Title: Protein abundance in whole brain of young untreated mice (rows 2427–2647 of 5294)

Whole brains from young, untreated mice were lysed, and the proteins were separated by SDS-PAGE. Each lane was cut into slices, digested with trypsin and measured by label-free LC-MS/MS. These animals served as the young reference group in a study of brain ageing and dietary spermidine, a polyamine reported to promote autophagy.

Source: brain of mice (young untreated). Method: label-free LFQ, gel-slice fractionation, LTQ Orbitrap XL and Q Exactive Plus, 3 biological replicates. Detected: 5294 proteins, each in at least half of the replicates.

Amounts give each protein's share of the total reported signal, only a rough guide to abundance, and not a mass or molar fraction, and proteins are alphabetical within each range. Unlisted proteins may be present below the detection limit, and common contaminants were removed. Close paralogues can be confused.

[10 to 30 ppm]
Aarsd1 (Alanyl-tRNA editing protein Aarsd1)
Acad8 (Isobutyryl-CoA dehydrogenase, mitochondrial)
Acads (Short-chain specific acyl-CoA dehydrogenase, mitochondrial)
Actr10 (Actin-related protein 10)
Adgrb1 (Adhesion G protein-coupled receptor B1)
Ado (2-aminoethanethiol dioxygenase)
Agap1 (Arf-GAP with GTPase, ANK repeat and PH domain-containing protein 1)
Agk (Acylglycerol kinase, mitochondrial)
Aip (AH receptor-interacting protein)
Akt1 (RAC-alpha serine/threonine-protein kinase)
Als2 (Alsin)
Anapc1 (Anaphase-promoting complex subunit 1)
Anks1b (Ankyrin repeat and sterile alpha motif domain-containing protein 1B)
Anpep (Aminopeptidase N)
Ap3b1 (AP-3 complex subunit beta-1)
Apba2 (Amyloid-beta A4 precursor protein-binding family A member 2)
Arhgdib (Rho GDP-dissociation inhibitor 2)
Arih1 (E3 ubiquitin-protein ligase ARIH1)
Arl15 (ADP-ribosylation factor-like protein 15)
Arl6 (ADP-ribosylation factor-like protein 6)
Armc1 (Armadillo repeat-containing protein 1)
Armc8 (Armadillo repeat-containing protein 8)
Arpin (Arpin)
Arsb (Arylsulfatase B)
Atad3a (ATPase family AAA domain-containing protein 3A)
Atg3 (Ubiquitin-like-conjugating enzyme ATG3)
Atp9a (Probable phospholipid-transporting ATPase IIA)
Atpaf1 (ATP synthase mitochondrial F1 complex assembly factor 1)
Babam2 (BRISC and BRCA1-A complex member 2)
Bcl2l13 (Bcl-2-like protein 13)
Bicd2 (Protein bicaudal D homolog 2)
Bzw1 (eIF5-mimic protein 2)
C1qbp (Complement component 1 Q subcomponent-binding protein, mitochondrial)
Ca1 (Carbonic anhydrase 1)
Capn5 (Calpain-5)
Cbl (E3 ubiquitin-protein ligase CBL)
Ccdc177 (Coiled-coil domain-containing protein 177)
Ccny (Cyclin-Y)
Cdk18 (Cyclin-dependent kinase 18)
Celf1 (CUGBP Elav-like family member 1)
Chchd2 (Coiled-coil-helix-coiled-coil-helix domain-containing protein 2)
Chm (Rab proteins geranylgeranyltransferase component A 1)
Chmp2a (Charged multivesicular body protein 2a)
Clec16a (Protein CLEC16A)
Cmc1 (COX assembly mitochondrial protein homolog)
Cmtm5 (CKLF-like MARVEL transmembrane domain-containing protein 5)
Commd3 (COMM domain-containing protein 3)
Coq8a (Atypical kinase COQ8A, mitochondrial)
Cpeb3 (Cytoplasmic polyadenylation element-binding protein 3)
Crocc (Rootletin)
Crtc1 (CREB-regulated transcription coactivator 1)
Cyth2 (Cytohesin-2)
Daam2 (Disheveled-associated activator of morphogenesis 2)
Ddx19a (ATP-dependent RNA helicase DDX19A)
Ddx42 (ATP-dependent RNA helicase DDX42)
Dhx30 (ATP-dependent RNA helicase DHX30)
Dlgap3 (Disks large-associated protein 3)
Dlgap4 (Disks large-associated protein 4)
Dpy30 (Protein dpy-30 homolog)
Eci2 (Enoyl-CoA delta isomerase 2)
Eif1ax/Eif1a (Eukaryotic translation initiation factor 1A, X-chromosomal)
Eif2b2 (Translation initiation factor eIF2B subunit beta)
Eipr1 (EARP and GARP complex-interacting protein 1)
Elavl4 (ELAV-like protein 4)
Emc7 (Endoplasmic reticulum membrane protein complex subunit 7)
Etf1 (Eukaryotic peptide chain release factor subunit 1)
Exoc6 (Exocyst complex component 6)
Fam171b (Protein FAM171B)
Fam177a1 (Protein FAM177A1)
Fam91a1 (Protein FAM91A1)
Fam98b (Protein FAM98B)
Frrs1l (DOMON domain-containing protein FRRS1L)
Fryl (FRY like transcription coactivator)
Gamt (Guanidinoacetate N-methyltransferase)
Gclm (Glutamate--cysteine ligase regulatory subunit)
Gde1 (Glycerophosphodiester phosphodiesterase 1)
Gfer (FAD-linked sulfhydryl oxidase ALR)
Glb1 (Beta-galactosidase)
Gmpr (GMP reductase 1)
Gnal (Guanine nucleotide-binding protein G(olf) subunit alpha)
Grin1 (Glutamate receptor ionotropic, NMDA 1)
Gtpbp1 (GTP-binding protein 1)
Gys1 (Glycogen [starch] synthase, muscle)
Hap1 (Huntingtin-associated protein 1)
Hapln2 (Hyaluronan and proteoglycan link protein 2)
Hdac11 (Histone deacetylase 11)
Hddc2 (5'-deoxynucleotidase HDDC2)
Hnrnpab (Heterogeneous nuclear ribonucleoprotein A/B)
Hspb1 (Heat shock protein beta-1)
Ift22 (Intraflagellar transport protein 22 homolog)
Ilk (Scaffold protein ILK)
Isca2 (Iron-sulfur cluster assembly 2 homolog, mitochondrial)
Kidins220 (Kinase D-interacting substrate of 220 kDa)
Kpna1 (Importin subunit alpha-5)
Kpna3 (Importin subunit alpha-4)
Lpcat4 (Lysophospholipid acyltransferase LPCAT4)
Lrba (Lipopolysaccharide-responsive and beige-like anchor protein)
Lsm4 (U6 snRNA-associated Sm-like protein LSm4)
Lsm6 (U6 snRNA-associated Sm-like protein LSm6)
Ltn1 (E3 ubiquitin-protein ligase listerin)
Lztfl1 (Leucine zipper transcription factor-like protein 1)
M6pr (Cation-dependent mannose-6-phosphate receptor)
Macrod1 (ADP-ribose glycohydrolase MACROD1)
Map3k5 (Mitogen-activated protein kinase kinase kinase 5)
Mcee (Methylmalonyl-CoA epimerase, mitochondrial)
Mesd (LRP chaperone MESD)
Mib1 (E3 ubiquitin-protein ligase MIB1)
Micos13 (MICOS complex subunit MIC13)
Mios (GATOR2 complex protein MIOS)
Mpc1 (Mitochondrial pyruvate carrier 1)
Msrb2 (Methionine-R-sulfoxide reductase B2, mitochondrial)
Mtarc2 (Mitochondrial amidoxime reducing component 2)
Mtmr12 (Myotubularin-related protein 12)
Mtmr7 (Phosphatidylinositol-3-phosphate phosphatase MTMR7)
Mtnd5 (NADH-ubiquinone oxidoreductase chain 5)
Mtr (Methionine synthase)
Myg1 (MYG1 exonuclease)
Naa25 (N-alpha-acetyltransferase 25, NatB auxiliary subunit)
Ncln (BOS complex subunit NCLN)
Ncoa7 (Nuclear receptor coactivator 7)
Ndufab1 (Acyl carrier protein, mitochondrial)
Nmt2 (Glycylpeptide N-tetradecanoyltransferase 2)
Nrbp1 (Nuclear receptor-binding protein)
Nudcd3 (NudC domain-containing protein 3)
Numb (Protein numb homolog)
Ociad1 (OCIA domain-containing protein 1)
Olfm1 (Noelin)
Opalin (Opalin)
Osbpl10 (Oxysterol-binding protein-related protein 10)
Osbpl6 (Oxysterol-binding protein-related protein 6)
Oxsr1 (Serine/threonine-protein kinase OSR1)
Pam (Peptidyl-glycine alpha-amidating monooxygenase)
Pam16 (Mitochondrial import inner membrane translocase subunit TIM16)
Pcdhgc5 (Protocadherin gamma-C5)
Pde6d (Retinal rod rhodopsin-sensitive cGMP 3',5'-cyclic phosphodiesterase subunit delta)
Pdzd8 (PDZ domain-containing protein 8)
Pex3 (Peroxisomal biogenesis factor 3)
Pgam2 (Phosphoglycerate mutase 2)
Pigs (GPI-anchor transamidase component PIGS)
Pik3r1 (Phosphatidylinositol 3-kinase regulatory subunit alpha)
Plbd2 (Putative phospholipase B-like 2)
Plin3 (Perilipin-3)
Plin4 (Perilipin-4)
Pllp (Plasmolipin)
Plppr3 (Phospholipid phosphatase-related protein type 3)
Pls1 (Plastin-1)
Ppif (Peptidyl-prolyl cis-trans isomerase F, mitochondrial)
Ppp1r11 (E3 ubiquitin-protein ligase PPP1R11)
Prex2 (Phosphatidylinositol 3,4,5-trisphosphate-dependent Rac exchanger 2 protein)
Prpf19 (Pre-mRNA-processing factor 19)
Prpf8 (Pre-mRNA-processing-splicing factor 8)
Prr36 (Proline rich 36)
Psmf1 (Proteasome inhibitor PI31 subunit)
Ptbp2 (Polypyrimidine tract-binding protein 2)
Ptpn2 (Tyrosine-protein phosphatase non-receptor type 2)
Ptprn2 (Receptor-type tyrosine-protein phosphatase N2)
Ptrhd1 (Putative peptidyl-tRNA hydrolase PTRHD1)
Pum1 (Pumilio homolog 1)
Rab27b (Ras-related protein Rab-27B)
Rac3 (Ras-related C3 botulinum toxin substrate 3)
Ranbp6 (Ran-binding protein 6)
Rbm14 (RNA-binding protein 14)
Rbm26 (RNA-binding protein 26)
Rdh11 (Retinol dehydrogenase 11)
Rer1 (Protein RER1)
Rpl22l1 (Ribosomal protein eL22-like 1)
Rpl28 (Large ribosomal subunit protein eL28)
Rpl32 (Large ribosomal subunit protein eL32)
Rragc (Ras-related GTP-binding protein C)
Rras2 (Ras-related protein R-Ras2)
S1pr1 (Sphingosine 1-phosphate receptor 1)
Scfd2 (Sec1 family domain-containing protein 2)
Sdcbp (Syntenin-1)
Sec16a (Protein transport protein Sec16A)
Serbp1 (SERPINE1 mRNA-binding protein 1)
Sgtb (Small glutamine-rich tetratricopeptide repeat-containing protein beta)
Sirt5 (NAD-dependent protein deacylase sirtuin-5, mitochondrial)
Skic3 (Superkiller complex protein 3)
Slc16a1 (Monocarboxylate transporter 1)
Slc4a8 (Electroneutral sodium bicarbonate exchanger 1)
Slc6a9 (Sodium- and chloride-dependent glycine transporter 1)
Slitrk3 (SLIT and NTRK-like protein 3)
Smpd3 (Sphingomyelin phosphodiesterase 3)
Snrnp70 (U1 small nuclear ribonucleoprotein 70 kDa)
Snrpd1 (Small nuclear ribonucleoprotein Sm D1)
Spart (Spartin)
Ssb (Lupus La protein homolog)
Stat1 (Signal transducer and activator of transcription 1)
Stat3 (Signal transducer and activator of transcription 3)
Supt6h (Transcription elongation factor SPT6)
Sympk (Symplekin)
Syt12 (Synaptotagmin-12)
Taco1 (Translational activator of cytochrome c oxidase 1)
Taok1 (Serine/threonine-protein kinase TAO1)
Tbc1d5 (TBC1 domain family member 5)
Tbc1d9b (TBC1 domain family member 9B)
Tbce (Tubulin-specific chaperone E)
Tiam2 (Rho guanine nucleotide exchange factor TIAM2)
Timm10 (Mitochondrial import inner membrane translocase subunit Tim10)
Timm50 (Mitochondrial import inner membrane translocase subunit TIM50)
Tktl1 (Transketolase-like protein 1)
Tmem132b (Transmembrane protein 132B)
Tmem163 (Transmembrane protein 163)
Tmem43 (Transmembrane protein 43)
Tnpo1 (Transportin-1)
Tpm4 (Tropomyosin alpha-4 chain)
Trappc10 (Trafficking protein particle complex subunit 10)
Trip12 (E3 ubiquitin-protein ligase TRIP12)
Tsr2 (Pre-rRNA-processing protein TSR2 homolog)
Ttyh3 (Protein tweety homolog 3)
Tuba8 (Tubulin alpha-8 chain)
Uap1l1 (UDP-N-acetylhexosamine pyrophosphorylase-like protein 1)
Usp19 (Ubiquitin carboxyl-terminal hydrolase 19)
Vars2 (Valine--tRNA ligase, mitochondrial)
Vkorc1l1 (Vitamin K epoxide reductase complex subunit 1-like protein 1)
Vps35l (VPS35 endosomal protein-sorting factor-like)
Wipf2 (WAS/WASL-interacting protein family member 2)
Zfr (Zinc finger RNA-binding protein)
Znfx1 (NFX1-type zinc finger-containing protein 1)
Zyg11b (Protein zyg-11 homolog B)
Zyx (Zyxin)